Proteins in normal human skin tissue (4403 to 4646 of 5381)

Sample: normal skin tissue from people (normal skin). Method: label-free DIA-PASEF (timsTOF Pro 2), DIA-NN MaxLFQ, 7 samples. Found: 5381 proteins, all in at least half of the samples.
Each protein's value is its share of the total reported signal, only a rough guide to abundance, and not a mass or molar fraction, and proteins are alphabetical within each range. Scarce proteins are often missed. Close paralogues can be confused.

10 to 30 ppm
ABCC4 – ATP-binding cassette sub-family C member 4 [O15439]
ABLIM2 – Actin-binding LIM protein 2 [Q6H8Q1]
AGO3 – Protein argonaute-3 [Q9H9G7]
AGPAT3 – 1-acyl-sn-glycerol-3-phosphate acyltransferase gamma [Q9NRZ7]
AHR – Aryl hydrocarbon receptor [P35869]
ALDH1A2 – Retinal dehydrogenase 2 [O94788]
ALG12 – Dol-P-Man:Man(7)GlcNAc(2)-PP-Dol alpha-1,6-mannosyltransferase [Q9BV10]
ALG6 – Dolichyl pyrophosphate Man9GlcNAc2 alpha-1,3-glucosyltransferase [Q9Y672]
ALOX5 – Polyunsaturated fatty acid 5-lipoxygenase [P09917]
ALS2CL – ALS2 C-terminal-like protein [Q60I27]
AMACR – Alpha-methylacyl-CoA racemase [Q9UHK6]
AQP1 – Aquaporin-1 [P29972]
ARFGAP2 – ADP-ribosylation factor GTPase-activating protein 2 [Q8N6H7]
ARHGAP25 – Rho GTPase-activating protein 25 [P42331]
ARHGAP27 – Rho GTPase-activating protein 27 [Q6ZUM4]
ARHGAP29 – Rho GTPase-activating protein 29 [Q52LW3]
ARHGAP32 – Rho GTPase-activating protein 32 [A7KAX9]
ARHGAP9 – Rho GTPase-activating protein 9 [Q9BRR9]
ARHGEF6 – Rho guanine nucleotide exchange factor 6 [Q15052]
ARMC6 – Armadillo repeat-containing protein 6 [Q6NXE6]
ARMC8 – Armadillo repeat-containing protein 8 [Q8IUR7]
ARMCX2 – Armadillo repeat-containing X-linked protein 2 [Q7L311]
ARMH3 – Armadillo-like helical domain-containing protein 3 [Q5T2E6]
ARRDC1 – Arrestin domain-containing protein 1 [Q8N5I2]
ASAP3 – Arf-GAP with SH3 domain, ANK repeat and PH domain-containing protein 3 [Q8TDY4]
ASNS – Asparagine synthetase [glutamine-hydrolyzing] [P08243]
ASPA – Aspartoacylase [P45381]
ASPSCR1 – Tether containing UBX domain for GLUT4 [Q9BZE9]
ATG2B – Autophagy-related protein 2 homolog B [Q96BY7]
BCAP29 – B-cell receptor-associated protein 29 [Q9UHQ4]
BCAR1 – Breast cancer anti-estrogen resistance protein 1 [P56945]
BLOC1S4 – Biogenesis of lysosome-related organelles complex 1 subunit 4 [Q9NUP1]
BRAT1 – Integrator complex assembly factor BRAT1 [Q6PJG6]
CA5B – Carbonic anhydrase 5B, mitochondrial [Q9Y2D0]
CACHD1 – VWFA and cache domain-containing protein 1 [Q5VU97]
CALCOCO2 – Calcium-binding and coiled-coil domain-containing protein 2 [Q13137]
CARD19 – Caspase recruitment domain-containing protein 19 [Q96LW7]
CBFB – Core-binding factor subunit beta [Q13951]
CCDC186 – Coiled-coil domain-containing protein 186 [Q7Z3E2]
CCDC25 – Coiled-coil domain-containing protein 25 [Q86WR0]
CDC23 – Cell division cycle protein 23 homolog [Q9UJX2]
CDC40 – Pre-mRNA-processing factor 17 [O60508]
CDK4 – Cyclin-dependent kinase 4 [P11802]
CDKN1B – Cyclin-dependent kinase inhibitor 1B [P46527]
CEP170 – Centrosomal protein of 170 kDa [Q5SW79]
CHMP1B – Charged multivesicular body protein 1b [Q7LBR1]
CIT – Citron Rho-interacting kinase [O14578]
CLEC16A – Protein CLEC16A [Q2KHT3]
CLSTN1 – Calsyntenin-1 [O94985]
CNOT7 – CCR4-NOT transcription complex subunit 7 [Q9UIV1]
CNOT9 – CCR4-NOT transcription complex subunit 9 [Q92600]
COG1 – Conserved oligomeric Golgi complex subunit 1 [Q8WTW3]
COG3 – Conserved oligomeric Golgi complex subunit 3 [Q96JB2]
CPN1 – Carboxypeptidase N catalytic chain [P15169]
CPSF3 – Cleavage and polyadenylation specificity factor subunit 3 [Q9UKF6]
CRLF3 – Cytokine receptor-like factor 3 [Q8IUI8]
CTIF – CBP80/20-dependent translation initiation factor [O43310]
CTSL – Procathepsin L [P07711]
DAPK3 – Death-associated protein kinase 3 [O43293]
DCAF7 – DDB1- and CUL4-associated factor 7 [P61962]
DCHS1 – Protocadherin-16 [Q96JQ0]
DCLK2 – Serine/threonine-protein kinase DCLK2 [Q8N568]
DDR1 – Epithelial discoidin domain-containing receptor 1 [Q08345]
DKK3 – Dickkopf-related protein 3 [Q9UBP4]
DNAJB12 – DnaJ homolog subfamily B member 12 [Q9NXW2]
DNAJC1 – DnaJ homolog subfamily C member 1 [Q96KC8]
DNMBP – Dynamin-binding protein [Q6XZF7]
DPCD – Protein DPCD [Q9BVM2]
EBF1 – Transcription factor COE1 [Q9UH73]
ECHDC2 – Enoyl-CoA hydratase domain-containing protein 2, mitochondrial [Q86YB7]
ECM2 – Extracellular matrix protein 2 [O94769]
EFS – Embryonal Fyn-associated substrate [O43281]
EIF4E2 – Eukaryotic translation initiation factor 4E type 2 [O60573]
ELANE – Neutrophil elastase [P08246]
ENPEP – Glutamyl aminopeptidase [Q07075]
ENTPD3 – Ectonucleoside triphosphate diphosphohydrolase 3 [O75355]
EOGT – EGF domain-specific O-linked N-acetylglucosamine transferase [Q5NDL2]
EPHB4 – Ephrin type-B receptor 4 [P54760]
FAM83B – Protein FAM83B [Q5T0W9]
FAM83H – Protein FAM83H [Q6ZRV2]
FAT4 – Protocadherin Fat 4 [Q6V0I7]
FBXO42 – F-box only protein 42 [Q6P3S6]
FBXO6 – F-box only protein 6 [Q9NRD1]
FBXW2 – F-box/WD repeat-containing protein 2 [Q9UKT8]
FGD4 – FYVE, RhoGEF and PH domain-containing protein 4 [Q96M96]
FLYWCH2 – FLYWCH family member 2 [Q96CP2]
FMO3 – Flavin-containing monooxygenase 3 [P31513]
FOXRED1 – FAD-dependent oxidoreductase domain-containing protein 1 [Q96CU9]
GALK2 – N-acetylgalactosamine kinase [Q01415]
GALNS – N-acetylgalactosamine-6-sulfatase [P34059]
GATD1 – Glutamine amidotransferase-like class 1 domain-containing protein 1 [Q8NB37]
GDPD2 – Glycerophosphoinositol inositolphosphodiesterase GDPD2 [Q9HCC8]
GFRA1 – GDNF family receptor alpha-1 [P56159]
GLT8D1 – Glycosyltransferase 8 domain-containing protein 1 [Q68CQ7]
GOLM2 – Protein GOLM2 [Q6P4E1]
GTF2B – Transcription initiation factor IIB [Q00403]
HAX1 – HCLS1-associated protein X-1 [O00165]
HCK – Tyrosine-protein kinase HCK [P08631]
HSPA14 – Heat shock 70 kDa protein 14 [Q0VDF9]
IFIT5 – Interferon-induced protein with tetratricopeptide repeats 5 [Q13325]
IKBKG – NF-kappa-B essential modulator [Q9Y6K9]
INPP5B – Type II inositol 1,4,5-trisphosphate 5-phosphatase [P32019]
INTS10 – Integrator complex subunit 10 [Q9NVR2]
INTS4 – Integrator complex subunit 4 [Q96HW7]
INTS5 – Integrator complex subunit 5 [Q6P9B9]
IRF9 – Interferon regulatory factor 9 [Q00978]
IRS1 – Insulin receptor substrate 1 [P35568]
ISCA2 – Iron-sulfur cluster assembly 2 homolog, mitochondrial [Q86U28]
ITGA11 – Integrin alpha-11 [Q9UKX5]
ITGAL – Integrin alpha-L [P20701]
KIF3A – Kinesin-like protein KIF3A [Q9Y496]
KIT – Mast/stem cell growth factor receptor Kit [P10721]
KRT79 – Keratin, type II cytoskeletal 79 [Q5XKE5]
LCAT – Phosphatidylcholine-sterol acyltransferase [P04180]
LIAT1 – Protein LIAT1 [Q6ZQX7]
LRRC1 – Leucine-rich repeat-containing protein 1 [Q9BTT6]
LRRC20 – Leucine-rich repeat-containing protein 20 [Q8TCA0]
LYVE1 – Lymphatic vessel endothelial hyaluronic acid receptor 1 [Q9Y5Y7]
MAD1L1 – Mitotic spindle assembly checkpoint protein MAD1 [Q9Y6D9]
MAP4K5 – Mitogen-activated protein kinase kinase kinase kinase 5 [Q9Y4K4]
MAPK8IP3 – C-Jun-amino-terminal kinase-interacting protein 3 [Q9UPT6]
MARCHF5 – E3 ubiquitin-protein ligase MARCHF5 [Q9NX47]
MASP1 – Mannan-binding lectin serine protease 1 [P48740]
MBP – Myelin basic protein [P02686]
MCC – Colorectal mutant cancer protein [P23508]
METTL13 – eEF1A lysine and N-terminal methyltransferase [Q8N6R0]
MIA2 – Melanoma inhibitory activity protein 2 [Q96PC5]
MICAL2 – [F-actin]-monooxygenase MICAL2 [O94851]
MINDY1 – Ubiquitin carboxyl-terminal hydrolase MINDY-1 [Q8N5J2]
MIOS – GATOR2 complex protein MIOS [Q9NXC5]
MLYCD – Malonyl-CoA decarboxylase, mitochondrial [O95822]
MORC3 – MORC family CW-type zinc finger protein 3 [Q14149]
MRPL23 – Large ribosomal subunit protein uL23m [Q16540]
MRPS25 – Small ribosomal subunit protein mS25 [P82663]
MS4A6A – Membrane-spanning 4-domains subfamily A member 6A [Q9H2W1]
MSRA – Mitochondrial peptide methionine sulfoxide reductase [Q9UJ68]
MTPN – Myotrophin [P58546]
MYD88 – Myeloid differentiation primary response protein MyD88 [Q99836]
NCS1 – Neuronal calcium sensor 1 [P62166]
NFS1 – Cysteine desulfurase [Q9Y697]
NFYC – Nuclear transcription factor Y subunit gamma [Q13952]
NHSL1 – NHS-like protein 1 [Q5SYE7]
NIPBL – Nipped-B-like protein [Q6KC79]
NMD3 – 60S ribosomal export protein NMD3 [Q96D46]
NME7 – Nucleoside diphosphate kinase homolog 7 [Q9Y5B8]
NOC3L – Nucleolar complex protein 3 homolog [Q8WTT2]
NPC1 – NPC intracellular cholesterol transporter 1 [O15118]
NRBF2 – Nuclear receptor-binding factor 2 [Q96F24]
NT5C3A – Cytosolic 5'-nucleotidase 3A [Q9H0P0]
NTN4 – Netrin-4 [Q9HB63]
NUBPL – Iron-sulfur cluster transfer protein NUBPL [Q8TB37]
NUDT1 – Oxidized purine nucleoside triphosphate hydrolase [P36639]
NUDT15 – Nucleotide triphosphate diphosphatase NUDT15 [Q9NV35]
NUP50 – Nuclear pore complex protein Nup50 [Q9UKX7]
OSGEP – tRNA N6-adenosine threonylcarbamoyltransferase [Q9NPF4]
OTULINL – Inactive ubiquitin thioesterase OTULINL [Q9NUU6]
PAPPA – Pappalysin-1 [Q13219]
PCDHGC3 – Protocadherin gamma-C3 [Q9UN70]
PDE6D – Retinal rod rhodopsin-sensitive cGMP 3',5'-cyclic phosphodiesterase subunit delta [O43924]
PES1 – Pescadillo homolog [O00541]
PEX1 – Peroxisomal ATPase PEX1 [O43933]
PHKB – Phosphorylase b kinase regulatory subunit beta [Q93100]
PIEZO1 – Piezo-type mechanosensitive ion channel component 1 [Q92508]
PIGU – GPI-anchor transamidase component PIGU [Q9H490]
PIH1D1 – PIH1 domain-containing protein 1 [Q9NWS0]
PIK3C2A – Phosphatidylinositol 4-phosphate 3-kinase C2 domain-containing subunit alpha [O00443]
PIK3R2 – Phosphatidylinositol 3-kinase regulatory subunit beta [O00459]
PIK3R4 – Phosphoinositide 3-kinase regulatory subunit 4 [Q99570]
PLAC9 – Placenta-specific protein 9 [Q5JTB6]
POLB – DNA polymerase beta [P06746]
POLR2H – DNA-directed RNA polymerases I, II, and III subunit RPABC3 [P52434]
PPFIBP2 – Liprin-beta-2 [Q8ND30]
PPP1R12C – Protein phosphatase 1 regulatory subunit 12C [Q9BZL4]
PPP6R1 – Serine/threonine-protein phosphatase 6 regulatory subunit 1 [Q9UPN7]
PTPRM – Receptor-type tyrosine-protein phosphatase mu [P28827]
PXDC1 – PX domain-containing protein 1 [Q5TGL8]
RAB30 – Ras-related protein Rab-30 [Q15771]
RABGEF1 – Rab5 GDP/GTP exchange factor [Q9UJ41]
RABL2A/RABL2B – Rab-like protein 2A [Q9UBK7]
RASSF2 – Ras association domain-containing protein 2 [P50749]
RBM12B – RNA-binding protein 12B [Q8IXT5]
RBSN – Rabenosyn-5 [Q9H1K0]
RETREG2 – Reticulophagy regulator 2 [Q8NC44]
RFC3 – Replication factor C subunit 3 [P40938]
RNF170 – E3 ubiquitin-protein ligase RNF170 [Q96K19]
RPRD1A – Regulation of nuclear pre-mRNA domain-containing protein 1A [Q96P16]
SBSPON – Somatomedin-B and thrombospondin type-1 domain-containing protein [Q8IVN8]
SCAF4 – SR-related and CTD-associated factor 4 [O95104]
SCFD2 – Sec1 family domain-containing protein 2 [Q8WU76]
SERPINA5 – Plasma serine protease inhibitor [P05154]
SF3B6 – Splicing factor 3B subunit 6 [Q9Y3B4]
SGPP1 – Sphingosine-1-phosphate phosphatase 1 [Q9BX95]
SH3PXD2A – SH3 and PX domain-containing protein 2A [Q5TCZ1]
SLC17A5 – Sialin [Q9NRA2]
SLC30A5 – Proton-coupled zinc antiporter SLC30A5 [Q8TAD4]
SLC66A3 – Solute carrier family 66 member 3 [Q8N755]
SLC6A6 – Sodium- and chloride-dependent taurine transporter [P31641]
SMAD1/SMAD5 – Mothers against decapentaplegic homolog 1 [Q15797]
SMARCA4 – SWI/SNF-related matrix-associated actin-dependent regulator of chromatin subfamily A member 4 [P51532]
SMG1 – Serine/threonine-protein kinase SMG1 [Q96Q15]
SNX21 – Sorting nexin-21 [Q969T3]
SNX33 – Sorting nexin-33 [Q8WV41]
SPARCL1 – SPARC-like protein 1 [Q14515]
SRA1 – Steroid receptor RNA activator 1 [Q9HD15]
SRGAP2 – SLIT-ROBO Rho GTPase-activating protein 2 [O75044]
SRSF4 – Serine/arginine-rich splicing factor 4 [Q08170]
ST14 – Suppressor of tumorigenicity 14 protein [Q9Y5Y6]
STIM2 – Stromal interaction molecule 2 [Q9P246]
STX16 – Syntaxin-16 [O14662]
STXBP6 – Syntaxin-binding protein 6 [Q8NFX7]
SUGP1 – SURP and G-patch domain-containing protein 1 [Q8IWZ8]
SYAP1 – Synapse-associated protein 1 [Q96A49]
TAOK1 – Serine/threonine-protein kinase TAO1 [Q7L7X3]
TBXAS1 – Thromboxane-A synthase [P24557]
TCEAL5/TCEAL3 – Transcription elongation factor A protein-like 5 [Q5H9L2]
TEP1 – Telomerase protein component 1 [Q99973]
THOC1 – THO complex subunit 1 [Q96FV9]
TLCD3A – TLC domain-containing protein 3A [Q8TBR7]
TMBIM6 – Bax inhibitor 1 [P55061]
TMEM87A – Transmembrane protein 87A [Q8NBN3]
TMF1 – TATA element modulatory factor [P82094]
TNFAIP8 – Tumor necrosis factor alpha-induced protein 8 [O95379]
TREX1 – Three-prime repair exonuclease 1 [Q9NSU2]
TRIM38 – E3 ubiquitin-protein ligase TRIM38 [O00635]
TSC2 – Tuberin [P49815]
TTC21B – Tetratricopeptide repeat protein 21B [Q7Z4L5]
TXNIP – Thioredoxin-interacting protein [Q9H3M7]
UBE2J1 – Ubiquitin-conjugating enzyme E2 J1 [Q9Y385]
UBR2 – E3 ubiquitin-protein ligase UBR2 [Q8IWV8]
UBR3 – E3 ubiquitin-protein ligase UBR3 [Q6ZT12]
USE1 – Vesicle transport protein USE1 [Q9NZ43]
USP19 – Ubiquitin carboxyl-terminal hydrolase 19 [O94966]
UTP25 – U3 small nucleolar RNA-associated protein 25 homolog [Q68CQ4]
VAMP7 – Vesicle-associated membrane protein 7 [P51809]
VCAM1 – Vascular cell adhesion protein 1 [P19320]
VPS41 – Vacuolar protein sorting-associated protein 41 homolog [P49754]
WAPL – Wings apart-like protein homolog [Q7Z5K2]
WAS – Actin nucleation-promoting factor WAS [P42768]
WDR47 – WD repeat-containing protein 47 [O94967]
XRCC1 – DNA repair protein XRCC1 [P18887]
ZC2HC1A – Zinc finger C2HC domain-containing protein 1A [Q96GY0]
ZDHHC13 – Palmitoyltransferase ZDHHC13 [Q8IUH4]
ZFYVE26 – Zinc finger FYVE domain-containing protein 26 [Q68DK2]
ZW10 – Centromere/kinetochore protein zw10 homolog [O43264]